## GMP synthase (glutamine-hydrolyzing) (bur) in Drosophila melanogaster [Q9VIE7]

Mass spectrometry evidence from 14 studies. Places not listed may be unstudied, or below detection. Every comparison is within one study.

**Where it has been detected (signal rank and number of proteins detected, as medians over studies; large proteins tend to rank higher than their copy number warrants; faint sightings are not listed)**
S2R+ cells [rank 600 of 4200 (1 study)]
testis [rank 830 of 5700 (1 study)]
head [rank 900 of 5300 (3 studies, 590 to 1500)]
prepupa [rank 1100 of 6900 (1 study)]
embryo [rank 730 of 1600 (1 study)]
S2 cells [rank 710 of 1400 (1 study)]
whole body [rank 1400 of 4900 (2 studies, 670 to 2100)]
S2 cells (Drosophila melanogaster with Cricket paralysis virus) [rank 740 of 1400 (1 study)]
larva [rank 1800 of 5100 (2 studies, 1400 to 2200)]
midgut [rank 1300 of 2400 (1 study)]
flight muscle [rank 1500 of 2200 (1 study)]

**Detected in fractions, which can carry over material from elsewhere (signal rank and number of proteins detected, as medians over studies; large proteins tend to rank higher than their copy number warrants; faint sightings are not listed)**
L2-4 cells, cytoplasm [rank 910 of 3300 (1 study)]
L2-4 cells, soluble nuclear extract [rank 1000 of 3800 (1 study)]

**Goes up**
dissected guts of adult male Drosophila melanogaster; P. entomophila infection (6 h) vs uninfected: 1.5× (n=5)
dissected guts of adult male Drosophila melanogaster; P. entomophila infection (16 h) vs uninfected: 1.6× (n=5)
dissected guts of adult female Drosophila melanogaster; P. entomophila infection (16 h) vs uninfected: 2.4× (n=5)